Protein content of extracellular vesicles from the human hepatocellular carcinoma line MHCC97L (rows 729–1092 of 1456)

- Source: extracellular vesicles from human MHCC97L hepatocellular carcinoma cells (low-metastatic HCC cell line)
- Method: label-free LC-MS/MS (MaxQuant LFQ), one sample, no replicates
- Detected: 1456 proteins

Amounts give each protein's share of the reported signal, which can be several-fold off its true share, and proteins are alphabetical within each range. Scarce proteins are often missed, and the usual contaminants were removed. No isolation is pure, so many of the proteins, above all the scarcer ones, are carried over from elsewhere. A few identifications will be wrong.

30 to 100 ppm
- AASDHPPT – L-aminoadipate-semialdehyde dehydrogenase-phosphopantetheinyl transferase: usual location: cytoplasm and cytosol
- ABHD11 – sn-1-specific diacylglycerol lipase ABHD11: usual location: mitochondrion
- ACADVL – Very long-chain specific acyl-CoA dehydrogenase, mitochondrial: usual location: mitochondrion
- ACP1 – Low molecular weight phosphotyrosine protein phosphatase: usual location: cytoplasm
- ACSS2 – Acetyl-coenzyme A synthetase, cytoplasmic: usual location: cytoplasm and cytosol
- ACTR1B – Beta-centractin: usual location: cytoplasm and cytoskeleton
- ADAR – Double-stranded RNA-specific adenosine deaminase: usual location: cytoplasm and nucleus
- ADK – Adenosine kinase: usual location: nucleus and cytoplasm
- AIMP1 – Aminoacyl tRNA synthase complex-interacting multifunctional protein 1: usual location: nucleus and cytoplasm
- AIP – AH receptor-interacting protein: usual location: cytoplasm
- AKR7A3 – Aldo-keto reductase family 7 member A3: usual location: cytoplasm
- ANXA10 – Annexin A10
- ANXA11 – Annexin A11: usual location: cytoplasm and melanosome
- ANXA7 – Annexin A7
- AP1B1 – AP-1 complex subunit beta-1: usual location: Golgi and cytoplasmic vesicle
- AP1G1 – AP-1 complex subunit gamma-1: usual location: Golgi and cytoplasmic vesicle
- APP – Amyloid-beta precursor protein: usual location: cell membrane and membrane
- ARF5 – ADP-ribosylation factor 5: usual location: Golgi and cytoplasm
- ARIH1 – E3 ubiquitin-protein ligase ARIH1: usual location: cytoplasm and nucleus
- ARMT1 – Damage-control phosphatase ARMT1
- ARPC5 – Actin-related protein 2/3 complex subunit 5: usual location: cytoplasm and cytoskeleton
- ASPH – Aspartyl/asparaginyl beta-hydroxylase: usual location: endoplasmic reticulum and sarcoplasmic reticulum membrane
- ASPN – Asporin: usual location: secreted and extracellular space
- ATG7 – Ubiquitin-like modifier-activating enzyme ATG7: usual location: cytoplasm and preautophagosomal structure
- ATL3 – Atlastin-3: usual location: endoplasmic reticulum
- ATP6AP2 – Renin receptor: usual location: endoplasmic reticulum and lysosome
- BABAM2 – BRISC and BRCA1-A complex member 2: usual location: cytoplasm and nucleus
- BCAT2 – Branched-chain-amino-acid aminotransferase, mitochondrial: usual location: mitochondrion
- BCCIP – BRCA2 and CDKN1A-interacting protein: usual location: nucleus and cytoplasm
- BGN – Biglycan: usual location: secreted and extracellular space
- BROX – BRO1 domain-containing protein BROX: usual location: nucleus
- CACYBP – Calcyclin-binding protein: usual location: nucleus and cytoplasm
- CAMK2D – Calcium/calmodulin-dependent protein kinase type II subunit delta: usual location: cell membrane and sarcolemma
- CAP2 – Adenylyl cyclase-associated protein 2: usual location: cell membrane
- CAPZA2 – F-actin-capping protein subunit alpha-2
- CARM1 – Histone-arginine methyltransferase CARM1: usual location: nucleus and cytoplasm
- CARS1 – Cysteine--tRNA ligase, cytoplasmic: usual location: cytoplasm
- CAVIN1 – Caveolae-associated protein 1: usual location: membrane and caveola
- CBX3 – Chromobox protein homolog 3: usual location: nucleus
- CBX5 – Chromobox protein homolog 5: usual location: nucleus and chromosome
- CCAR2 – Cell cycle and apoptosis regulator protein 2: usual location: nucleus and cytoplasm
- CD44 – CD44 antigen: usual location: cell membrane and cell projection
- CD63 – CD63 antigen: usual location: cell membrane and lysosome
- CLNS1A – Methylosome subunit pICln: usual location: cytoplasm and cytosol
- CLTCL1 – Clathrin heavy chain 2: usual location: cytoplasmic vesicle membrane and membrane
- CNP – 2',3'-cyclic-nucleotide 3'-phosphodiesterase: usual location: membrane and melanosome
- COL6A2 – Collagen alpha-2(VI) chain: usual location: secreted and extracellular space
- COPS2 – COP9 signalosome complex subunit 2: usual location: cytoplasm and nucleus
- COPS3 – COP9 signalosome complex subunit 3: usual location: cytoplasm and nucleus
- COPS5 – COP9 signalosome complex subunit 5: usual location: cytoplasm and cytosol
- COPS7B – COP9 signalosome complex subunit 7b: usual location: cytoplasm and nucleus
- COPS8 – COP9 signalosome complex subunit 8: usual location: cytoplasm and nucleus
- COTL1 – Coactosin-like protein: usual location: cytoplasm and cytoskeleton
- CPSF1 – Cleavage and polyadenylation specificity factor subunit 1: usual location: nucleus and nucleoplasm
- CSNK2B – Casein kinase II subunit beta: usual location: nucleus
- CSRP1 – Cysteine and glycine-rich protein 1: usual location: nucleus
- CTBP1 – C-terminal-binding protein 1: usual location: cytoplasm and nucleus
- CTBP2 – C-terminal-binding protein 2: usual location: nucleus and synapse
- CTSD – Cathepsin D: usual location: lysosome and melanosome
- CTSH – Pro-cathepsin H: usual location: lysosome
- CUL1 – Cullin-1
- CUL2 – Cullin-2: usual location: nucleus
- DBN1 – Drebrin: usual location: cytoplasm and cell projection
- DBR1 – Lariat debranching enzyme: usual location: nucleus
- DCTD – Deoxycytidylate deaminase
- DDC – Aromatic-L-amino-acid decarboxylase
- DDX42 – ATP-dependent RNA helicase DDX42: usual location: cytoplasm and nucleus
- DERA – Deoxyribose-phosphate aldolase: usual location: cytoplasm and cytoplasmic granule
- DKFZp686M0562 – Uncharacterized protein DKFZp686M0562
- DNAAF10 – Dynein axonemal assembly factor 10: usual location: dynein axonemal particle
- DNAJB11 – DnaJ homolog subfamily B member 11: usual location: endoplasmic reticulum
- DNAJC7 – DnaJ homolog subfamily C member 7: usual location: cytoplasm and nucleus
- DPP3 – Dipeptidyl peptidase 3: usual location: cytoplasm and cytosol
- DPYSL3 – Dihydropyrimidinase-related protein 3: usual location: cytoplasm and cell projection
- DST – Dystonin: usual location: cytoplasm and cytoskeleton
- DYNLT3 – Dynein light chain Tctex-type 3: usual location: nucleus and cytoplasm
- EEF1E1 – Eukaryotic translation elongation factor 1 epsilon-1: usual location: cytoplasm and cytosol
- EHD3 – EH domain-containing protein 3: usual location: recycling endosome membrane and cell membrane
- EIF2S2 – Eukaryotic translation initiation factor 2 subunit 2: usual location: cytoplasm and cytosol
- EIF4G1 – Eukaryotic translation initiation factor 4 gamma 1: usual location: cytoplasm and nucleus
- EIF5 – Eukaryotic translation initiation factor 5: usual location: cytoplasm
- ENO3 – Beta-enolase: usual location: cytoplasm
- ERH – Enhancer of rudimentary homolog: usual location: nucleus
- ERO1A – ERO1-like protein alpha: usual location: endoplasmic reticulum and Golgi
- ETF1 – Eukaryotic peptide chain release factor subunit 1: usual location: cytoplasm
- ETFB – Electron transfer flavoprotein subunit beta: usual location: mitochondrion
- EXT1 – Exostosin-1: usual location: Golgi and endoplasmic reticulum
- FAM120A – Constitutive coactivator of PPAR-gamma-like protein 1: usual location: cytoplasm and cell membrane
- FAT4 – Protocadherin Fat 4: usual location: membrane
- FHL1 – Four and a half LIM domains protein 1
- FLOT1 – Flotillin-1: usual location: cell membrane and endosome
- FLOT2 – Flotillin-2: usual location: cell membrane and membrane
- G3BP1 – Ras GTPase-activating protein-binding protein 1: usual location: cytoplasm and cytosol
- GALK1 – Galactokinase
- GFUS – GDP-L-fucose synthase
- GGPS1 – Geranylgeranyl pyrophosphate synthase: usual location: cytoplasm and perinuclear region
- GID8 – Glucose-induced degradation protein 8 homolog: usual location: cytoplasm and nucleus
- GLA – Alpha-galactosidase A: usual location: lysosome
- GLO1 – Lactoylglutathione lyase
- GMPPA – Mannose-1-phosphate guanylyltransferase regulatory subunit alpha: usual location: cytoplasm
- GNAI2 – Guanine nucleotide-binding protein G(i) subunit alpha-2: usual location: cytoplasm and cytoskeleton
- GNE – Bifunctional UDP-N-acetylglucosamine 2-epimerase/N-acetylmannosamine kinase: usual location: cytoplasm and cytosol
- GOLPH3 – Golgi phosphoprotein 3: usual location: Golgi and mitochondrion
- GPC1 – Glypican-1: usual location: cell membrane and endosome
- GPS1 – COP9 signalosome complex subunit 1: usual location: cytoplasm and nucleus
- GPX2 – Glutathione peroxidase 2: usual location: cytoplasm and cytosol
- GSK3A – Glycogen synthase kinase-3 alpha
- GSTO1 – Glutathione S-transferase omega-1: usual location: cytoplasm and cytosol
- HABP2 – Factor VII-activating protease: usual location: secreted
- HCFC1 – Host cell factor 1: usual location: cytoplasm and nucleus
- HEXB – Beta-hexosaminidase subunit beta: usual location: lysosome and cytoplasmic vesicle
- HINT1 – Adenosine 5'-monophosphoramidase HINT1: usual location: cytoplasm and nucleus
- HK1 – Hexokinase-1: usual location: mitochondrion and cytoplasm
- HMGCS1 – Hydroxymethylglutaryl-CoA synthase, cytoplasmic: usual location: cytoplasm
- HNRNPC – Heterogeneous nuclear ribonucleoproteins C1/C2: usual location: nucleus
- HPCAL1 – Hippocalcin-like protein 1: usual location: membrane
- HPGD – 15-hydroxyprostaglandin dehydrogenase [NAD(+)]: usual location: cytoplasm
- HSD17B4 – Peroxisomal multifunctional enzyme type 2: usual location: peroxisome
- HSPA13 – Heat shock 70 kDa protein 13: usual location: microsome and endoplasmic reticulum
- HSPG2 – Basement membrane-specific heparan sulfate proteoglycan core protein: usual location: secreted and extracellular space
- IARS2 – Isoleucine--tRNA ligase, mitochondrial: usual location: mitochondrion
- ICAM1 – Intercellular adhesion molecule 1: usual location: membrane
- IDH2 – Isocitrate dehydrogenase [NADP], mitochondrial: usual location: mitochondrion
- IPO4 – Importin-4: usual location: cytoplasm and nucleus
- IST1 – IST1 homolog: usual location: cytoplasmic vesicle and cytoplasm
- ITCH – E3 ubiquitin-protein ligase Itchy homolog: usual location: cell membrane and cytoplasm
- ITGA3 – Integrin alpha-3: usual location: cell membrane and cell projection
- JUP – Junction plakoglobin: usual location: cell junction and adherens junction
- KDM1A – Lysine-specific histone demethylase 1A: usual location: nucleus and chromosome
- KNTC1 – Kinetochore-associated protein 1: usual location: cytoplasm and nucleus
- KRT19 – Keratin, type I cytoskeletal 19
- KYAT1 – Kynurenine--oxoglutarate transaminase 1: usual location: cytoplasm and cytosol
- KYAT3 – Kynurenine--oxoglutarate transaminase 3
- L3HYPDH – Trans-3-hydroxy-L-proline dehydratase
- LANCL1 – Glutathione S-transferase LANCL1: usual location: cytoplasm and cell membrane
- LGALSL – Galectin-related protein
- LPP – Lipoma-preferred partner: usual location: nucleus and cytoplasm
- LRBA – Lipopolysaccharide-responsive and beige-like anchor protein: usual location: cell membrane and endoplasmic reticulum
- LSM2 – U6 snRNA-associated Sm-like protein LSm2: usual location: nucleus
- LYPLAL1 – Lysophospholipase-like protein 1: usual location: cytoplasm and cytosol
- MAPRE1 – Microtubule-associated protein RP/EB family member 1: usual location: cytoplasm and cytoskeleton
- MCM3 – DNA replication licensing factor MCM3: usual location: nucleus and chromosome
- MCM4 – DNA replication licensing factor MCM4: usual location: nucleus and chromosome
- MCM6 – DNA replication licensing factor MCM6: usual location: nucleus and chromosome
- MDH1 – Malate dehydrogenase, cytoplasmic: usual location: cytoplasm and cytosol
- MDK – Midkine: usual location: secreted
- ME1 – NADP-dependent malic enzyme: usual location: cytoplasm
- ME2 – NAD-dependent malic enzyme, mitochondrial: usual location: mitochondrion
- METAP2 – Methionine aminopeptidase 2: usual location: cytoplasm
- MTA2 – Metastasis-associated protein MTA2: usual location: nucleus
- MTAP – S-methyl-5'-thioadenosine phosphorylase: usual location: cytoplasm and nucleus
- MYH10 – Myosin-10: usual location: cell projection and lamellipodium
- MYL12A/MYL12B – Myosin regulatory light chain 12A
- MYLK – Myosin light chain kinase, smooth muscle: usual location: cytoplasm and cell projection
- MYO15B – Unconventional myosin-XVB: usual location: cytoplasm
- MYO6 – Unconventional myosin-VI: usual location: Golgi and nucleus
- MYOF – Myoferlin: usual location: cell membrane and nucleus
- NAA50 – N-alpha-acetyltransferase 50: usual location: cytoplasm and nucleus
- NAPRT – Nicotinate phosphoribosyltransferase: usual location: cytoplasm and cytosol
- NCKAP1 – Nck-associated protein 1: usual location: cell membrane and cell projection
- NDUFS1 – NADH-ubiquinone oxidoreductase 75 kDa subunit, mitochondrial: usual location: mitochondrion
- NIP7 – 60S ribosome subunit biogenesis protein NIP7 homolog: usual location: nucleus and nucleolus
- NLE1 – Notchless protein homolog 1: usual location: nucleus and nucleolus
- NLN – Neurolysin, mitochondrial: usual location: mitochondrion and cytoplasm
- NOP58 – Nucleolar protein 58: usual location: nucleus and nucleolus
- NOTCH3 – Neurogenic locus notch homolog protein 3: usual location: cell membrane and nucleus
- NRBP1 – Nuclear receptor-binding protein: usual location: cytoplasm and cell cortex
- NRP2 – Neuropilin-2: usual location: membrane and secreted
- NT5C3A – Cytosolic 5'-nucleotidase 3A: usual location: cytoplasm and endoplasmic reticulum
- NUDT21 – Cleavage and polyadenylation specificity factor subunit 5: usual location: nucleus and cytoplasm
- NUDT5 – ADP-sugar pyrophosphatase: usual location: nucleus
- OIT3 – Oncoprotein-induced transcript 3 protein: usual location: nucleus
- OLFML3 – Olfactomedin-like protein 3: usual location: secreted
- OPLAH – 5-oxoprolinase: usual location: cytoplasm and cytosol
- OVCA2 – Esterase OVCA2
- P3H1 – Prolyl 3-hydroxylase 1: usual location: endoplasmic reticulum and secreted
- P4HA1 – Prolyl 4-hydroxylase subunit alpha-1: usual location: endoplasmic reticulum
- PAFAH1B3 – Platelet-activating factor acetylhydrolase IB subunit alpha1: usual location: cytoplasm
- PAK2 – Serine/threonine-protein kinase PAK 2: usual location: cytoplasm and nucleus
- PAPSS1 – Bifunctional 3'-phosphoadenosine 5'-phosphosulfate synthase 1
- PAPSS2 – Bifunctional 3'-phosphoadenosine 5'-phosphosulfate synthase 2
- PBDC1 – Protein PBDC1
- PCDH18 – Protocadherin-18: usual location: cell membrane
- PDLIM5 – PDZ and LIM domain protein 5: usual location: postsynaptic density and presynapse
- PDXP – Chronophin: usual location: cytoplasm and cytosol
- PFAS – Phosphoribosylformylglycinamidine synthase: usual location: cytoplasm
- PFKL – ATP-dependent 6-phosphofructokinase, liver type: usual location: cytoplasm
- PGAM5 – Serine/threonine-protein phosphatase PGAM5, mitochondrial: usual location: mitochondrion
- PGM5 – Phosphoglucomutase-like protein 5: usual location: cell junction and adherens junction
- PHPT1 – 14 kDa phosphohistidine phosphatase: usual location: cytoplasm
- PITRM1 – Presequence protease, mitochondrial: usual location: mitochondrion
- PLRG1 – Pleiotropic regulator 1: usual location: nucleus
- PLS1 – Plastin-1: usual location: cytoplasm and cell projection
- PLXDC2 – Plexin domain-containing protein 2: usual location: membrane
- POLR2A – DNA-directed RNA polymerase II subunit RPB1: usual location: nucleus and cytoplasm
- POLR2B – DNA-directed RNA polymerase II subunit RPB2: usual location: nucleus
- POSTN – Periostin: usual location: Golgi and secreted
- PPCS – Phosphopantothenate--cysteine ligase
- PPID – Peptidyl-prolyl cis-trans isomerase D: usual location: cytoplasm and nucleus
- PPIL1 – Peptidyl-prolyl cis-trans isomerase-like 1: usual location: nucleus
- PPM1B – Protein phosphatase 1B: usual location: cytoplasm and cytosol
- PPM1F – Protein phosphatase 1F
- PPM1G – Protein phosphatase 1G: usual location: cytoplasm and membrane
- PPP4C – Serine/threonine-protein phosphatase 4 catalytic subunit: usual location: cytoplasm and nucleus
- PRDX5 – Peroxiredoxin-5, mitochondrial: usual location: mitochondrion and cytoplasm
- PRKAR1A – cAMP-dependent protein kinase type I-alpha regulatory subunit: usual location: cell membrane
- PRKAR2A – cAMP-dependent protein kinase type II-alpha regulatory subunit: usual location: cytoplasm and cell membrane
- PRMT3 – Protein arginine N-methyltransferase 3: usual location: cytoplasm and cytosol
- PRPF4 – U4/U6 small nuclear ribonucleoprotein Prp4: usual location: nucleus
- PRPF8 – Pre-mRNA-processing-splicing factor 8: usual location: nucleus
- PRPSAP1 – Phosphoribosyl pyrophosphate synthase-associated protein 1
- PRRC1 – Protein PRRC1: usual location: Golgi and cytoplasm
- PSAP – Prosaposin: usual location: lysosome and secreted
- PSMA1 – Proteasome subunit alpha type-1: usual location: cytoplasm and nucleus
- PSMA6 – Proteasome subunit alpha type-6: usual location: cytoplasm and nucleus
- PSMA7 – Proteasome subunit alpha type-7: usual location: cytoplasm and nucleus
- PSMG1 – Proteasome assembly chaperone 1: usual location: cytoplasm and endoplasmic reticulum
- PTBP1 – Polypyrimidine tract-binding protein 1: usual location: nucleus
- PTGR2 – Prostaglandin reductase 2: usual location: cytoplasm
- PTK2 – Focal adhesion kinase 1: usual location: cell junction and focal adhesion
- PTPA – Serine/threonine-protein phosphatase 2A activator: usual location: cytoplasm and nucleus
- PTPN11 – Tyrosine-protein phosphatase non-receptor type 11: usual location: cytoplasm and nucleus
- PWP1 – Periodic tryptophan protein 1 homolog: usual location: nucleus and nucleolus
- PXN – Paxillin: usual location: cytoplasm and cytoskeleton
- PYCR3 – Pyrroline-5-carboxylate reductase 3: usual location: cytoplasm
- Q9NXW1 – Translationally-controlled tumor protein
- QSOX1 – Sulfhydryl oxidase 1: usual location: Golgi and secreted
- RAB10 – Ras-related protein Rab-10: usual location: cytoplasmic vesicle membrane and Golgi
- RAB21 – Ras-related protein Rab-21: usual location: endoplasmic reticulum and Golgi
- RAB35 – Ras-related protein Rab-35: usual location: cell membrane and membrane
- RAB8A – Ras-related protein Rab-8A: usual location: cell membrane and Golgi
- RABGGTA – Geranylgeranyl transferase type-2 subunit alpha
- RABL6 – Rab-like protein 6: usual location: cytoplasm and nucleus
- RAE1 – mRNA export factor RAE1: usual location: cytoplasm and nucleus
- RALA – Ras-related protein Ral-A: usual location: cell membrane and cleavage furrow
- RNMT – mRNA cap guanine-N(7) methyltransferase: usual location: nucleus
- RO60 – RNA-binding protein RO60: usual location: cytoplasm
- ROCK1 – Rho-associated protein kinase 1: usual location: cytoplasm and cytoskeleton
- RPL11 – Large ribosomal subunit protein uL5: usual location: nucleus and nucleolus
- RPL13A/RPL13AP3 – Large ribosomal subunit protein uL13: usual location: cytoplasm
- RPL15 – Large ribosomal subunit protein eL15: usual location: cytoplasm
- RPL19 – Large ribosomal subunit protein eL19: usual location: cytoplasm
- RPL28 – Large ribosomal subunit protein eL28: usual location: cytoplasm
- RPL3 – Large ribosomal subunit protein uL3: usual location: nucleus and nucleolus
- RPL6 – Large ribosomal subunit protein eL6: usual location: cytoplasm and cytosol
- RPS17 – Small ribosomal subunit protein eS17: usual location: cytoplasm and nucleus
- RPS23 – Small ribosomal subunit protein uS12: usual location: cytoplasm and cytosol
- RPS26/RPS26P11 – Small ribosomal subunit protein eS26: usual location: cytoplasm and cytosol
- RPS27/RPS27L – Small ribosomal subunit protein eS27: usual location: cytoplasm and nucleus
- RPS7 – Small ribosomal subunit protein eS7: usual location: cytoplasm and cytoskeleton
- RPS9 – Small ribosomal subunit protein uS4: usual location: cytoplasm and nucleus
- RRBP1 – Ribosome-binding protein 1: usual location: endoplasmic reticulum
- RTN3 – Reticulon-3: usual location: endoplasmic reticulum and Golgi
- S100A1 – Protein S100-A1: usual location: cytoplasm and sarcoplasmic reticulum
- SAR1A – Small COPII coat GTPase SAR1A: usual location: endoplasmic reticulum and Golgi
- SCFD1 – Sec1 family domain-containing protein 1: usual location: cytoplasm and endoplasmic reticulum
- SCIN – Scinderin: usual location: cytoplasm and cytoskeleton
- SCLY – Selenocysteine lyase: usual location: cytoplasm and cytosol
- SDF4 – 45 kDa calcium-binding protein: usual location: Golgi and cytoplasm
- SEC23IP – SEC23-interacting protein: usual location: cytoplasmic vesicle and copii-coated vesicle membrane
- SEC24A – Protein transport protein Sec24A: usual location: cytoplasmic vesicle and copii-coated vesicle membrane
- SEC24C – Protein transport protein Sec24C: usual location: cytoplasmic vesicle and copii-coated vesicle membrane
- SEC24D – Protein transport protein Sec24D: usual location: cytoplasmic vesicle and copii-coated vesicle membrane
- SEMA4B – Semaphorin-4B: usual location: membrane
- SEPTIN8 – Septin-8: usual location: cytoplasm and cytoskeleton
- SLC2A1 – Solute carrier family 2, facilitated glucose transporter member 1: usual location: cell membrane and melanosome
- SLC44A1 – Choline transporter-like protein 1: usual location: cell membrane and mitochondrion
- SLK – STE20-like serine/threonine-protein kinase: usual location: cytoplasm
- SMC1A – Structural maintenance of chromosomes protein 1A: usual location: nucleus and chromosome
- SNRPF – Small nuclear ribonucleoprotein F: usual location: cytoplasm and cytosol
- SNRPN/SNRPB – Small nuclear ribonucleoprotein-associated protein N: usual location: nucleus
- SNU13 – NHP2-like protein 1: usual location: nucleus and nucleolus
- SNX27 – Sorting nexin-27: usual location: early endosome membrane and cytoplasm
- SPAG9 – C-Jun-amino-terminal kinase-interacting protein 4: usual location: cytoplasm and perinuclear region
- SPRYD4 – SPRY domain-containing protein 4
- SPTAN1 – Spectrin alpha chain, non-erythrocytic 1: usual location: cytoplasm and cytoskeleton
- SRP54 – Signal recognition particle subunit SRP54: usual location: nucleus and cytoplasm
- SRP72 – Signal recognition particle subunit SRP72: usual location: cytoplasm and endoplasmic reticulum
- SRRT – Serrate RNA effector molecule homolog: usual location: nucleus and nucleoplasm
- SRSF3 – Serine/arginine-rich splicing factor 3: usual location: nucleus and cytoplasm
- SRSF7 – Serine/arginine-rich splicing factor 7: usual location: nucleus and cytoplasm
- ST13/ST13P4 – Hsc70-interacting protein: usual location: cytoplasm
- STK24 – Serine/threonine-protein kinase 24: usual location: cytoplasm and nucleus
- STRN – Striatin: usual location: cytoplasm and membrane
- STRN3 – Striatin-3: usual location: cytoplasm and membrane
- STXBP2 – Syntaxin-binding protein 2
- SUB1 – Activated RNA polymerase II transcriptional coactivator p15: usual location: nucleus
- SUPT5H – Transcription elongation factor SPT5: usual location: nucleus
- SYPL1 – Synaptophysin like 1
- TBCB – Tubulin-folding cofactor B: usual location: cytoplasm and cytoskeleton
- TBCE – Tubulin-specific chaperone E: usual location: cytoplasm and cytoskeleton
- TDP2 – Tyrosyl-DNA phosphodiesterase 2: usual location: nucleus and pml body
- TEP1 – Telomerase protein component 1: usual location: nucleus and chromosome
- TGFBI – Transforming growth factor-beta-induced protein ig-h3: usual location: secreted and extracellular space
- THBS1 – Thrombospondin-1: usual location: secreted and cell surface
- THOC1 – THO complex subunit 1: usual location: nucleus and nucleoplasm
- THOC3 – THO complex subunit 3: usual location: nucleus
- THOC5 – THO complex subunit 5: usual location: nucleus and cytoplasm
- THOC6 – THO complex subunit 6: usual location: nucleus
- TIE1 – Tyrosine-protein kinase receptor Tie-1: usual location: cell membrane
- TIGAR – Fructose-2,6-bisphosphatase TIGAR: usual location: cytoplasm and nucleus
- TJP2 – Tight junction protein 2: usual location: cell junction and adherens junction
- TK1 – Thymidine kinase, cytosolic: usual location: cytoplasm
- TRAP1 – Heat shock protein 75 kDa, mitochondrial: usual location: mitochondrion
- TRIM16 – Tripartite motif-containing protein 16: usual location: cytoplasm
- TRIM25 – E3 ubiquitin/ISG15 ligase TRIM25: usual location: cytoplasm and stress granule
- TRMT1 – tRNA (guanine(26)-N(2))-dimethyltransferase: usual location: mitochondrion and nucleus
- TRMT61A – tRNA (adenine(58)-N(1))-methyltransferase catalytic subunit TRMT61A: usual location: nucleus
- TSG101 – Tumor susceptibility gene 101 protein: usual location: cytoplasm and early endosome membrane
- TSNAX – Translin-associated protein X: usual location: cytoplasm and perinuclear region
- TSPAN14 – Tetraspanin-14: usual location: cell membrane
- TSPAN6 – Tetraspanin-6: usual location: membrane
- TSPAN8 – Tetraspanin-8: usual location: cell membrane
- TWF2 – Twinfilin-2: usual location: cytoplasm and cytoskeleton
- U2AF2 – Splicing factor U2AF 65 kDa subunit: usual location: nucleus
- UAP1 – UDP-N-acetylhexosamine pyrophosphorylase: usual location: cytoplasm and cytosol
- UBA6 – Ubiquitin-like modifier-activating enzyme 6
- UBE2D3/UBE2D2 – Ubiquitin-conjugating enzyme E2 D3: usual location: cell membrane and endosome membrane
- UBE2G2 – Ubiquitin-conjugating enzyme E2 G2: usual location: endoplasmic reticulum and lipid droplet
- UBE2O – (E3-independent) E2 ubiquitin-conjugating enzyme: usual location: cytoplasm and nucleus
- UBE4A – Ubiquitin conjugation factor E4 A: usual location: cytoplasm
- UCHL5 – Ubiquitin carboxyl-terminal hydrolase isozyme L5: usual location: cytoplasm and nucleus
- UPF1 – Regulator of nonsense transcripts 1: usual location: cytoplasm and p-body
- UPP1 – Uridine phosphorylase 1
- UROD – Uroporphyrinogen decarboxylase: usual location: cytoplasm and cytosol
- UXS1 – UDP-glucuronic acid decarboxylase 1: usual location: Golgi
- VBP1 – Prefoldin subunit 3: usual location: cytoplasm and nucleus
- VCAM1 – Vascular cell adhesion protein 1: usual location: cell membrane and secreted
- VPS28 – Vacuolar protein sorting-associated protein 28 homolog: usual location: cell membrane and late endosome membrane
- VPS33A – Vacuolar protein sorting-associated protein 33A: usual location: cytoplasmic vesicle and late endosome membrane
- VTA1 – Vacuolar protein sorting-associated protein VTA1 homolog: usual location: cytoplasm and endosome membrane
- WDFY1 – WD repeat and FYVE domain-containing protein 1: usual location: early endosome
- WNK1 – Serine/threonine-protein kinase WNK1: usual location: cytoplasm and nucleus
- XPO5 – Exportin-5: usual location: nucleus and cytoplasm
- ZC3HAV1 – Zinc finger CCCH-type antiviral protein 1: usual location: cytoplasm and nucleus

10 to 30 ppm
- CTSL – Procathepsin L: usual location: lysosome and apical cell membrane
- DHX36 – ATP-dependent DNA/RNA helicase DHX36: usual location: nucleus and cytoplasm
- DYNLT1 – Dynein light chain Tctex-type 1: usual location: Golgi and cytoplasm
- EPB41L2 – Band 4.1-like protein 2: usual location: cytoplasm and cytoskeleton
- EPS8L2 – Epidermal growth factor receptor kinase substrate 8-like protein 2: usual location: cytoplasm and cell projection
- GET3 – ATPase GET3: usual location: cytoplasm and endoplasmic reticulum
- GLB1 – Beta-galactosidase: usual location: lysosome and cytoplasm
- IDI1 – Isopentenyl-diphosphate Delta-isomerase 1: usual location: peroxisome
- ITGB4 – Integrin beta-4: usual location: cell membrane and cell junction
- MAPK14 – Mitogen-activated protein kinase 14: usual location: cytoplasm and nucleus
- MGMT – Methylated-DNA--protein-cysteine methyltransferase: usual location: nucleus
- NMI – N-myc-interactor: usual location: cytoplasm and nucleus
- NUDT2 – Bis(5'-nucleosyl)-tetraphosphatase [asymmetrical]
- PCSK9 – Proprotein convertase subtilisin/kexin type 9: usual location: cytoplasm and secreted
- PML – Protein PML: usual location: nucleus and nucleoplasm
- PPP1R12A – Protein phosphatase 1 regulatory subunit 12A: usual location: cytoplasm and cytoskeleton
- PRKAA1 – 5'-AMP-activated protein kinase catalytic subunit alpha-1: usual location: cytoplasm and nucleus
- QPCT – Glutaminyl-peptide cyclotransferase: usual location: secreted
- RANBP1 – Ran-specific GTPase-activating protein
- RPL18A – Large ribosomal subunit protein eL20: usual location: cytoplasm
- SNX6 – Sorting nexin-6: usual location: early endosome and early endosome membrane
- ST3GAL1 – CMP-N-acetylneuraminate-beta-galactosamide-alpha-2,3-sialyltransferase 1: usual location: Golgi and secreted
- TBC1D13 – TBC1 domain family member 13: usual location: membrane and cytoplasm
- TFPI – Tissue factor pathway inhibitor: usual location: secreted and microsome membrane
- TOR1B – Torsin-1B: usual location: endoplasmic reticulum and nucleus
- TRMT6 – tRNA (adenine(58)-N(1))-methyltransferase non-catalytic subunit TRM6: usual location: nucleus
- UBE2Z – Ubiquitin-conjugating enzyme E2 Z: usual location: cytoplasm and nucleus
- VCAN – Versican core protein: usual location: secreted and extracellular space
- VPS37B – Vacuolar protein sorting-associated protein 37B: usual location: late endosome membrane